Title: C6SYE2 (DM2 domain-containing protein) in Glycine max

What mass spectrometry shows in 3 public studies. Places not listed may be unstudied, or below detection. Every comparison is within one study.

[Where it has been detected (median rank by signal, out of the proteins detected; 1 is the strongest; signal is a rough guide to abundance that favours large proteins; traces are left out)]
seed [#760 of 3500 (1 study)]
alternative protein food [#1200 of 4300 (1 study)]
leaf [#1800 of 7200 (1 study)]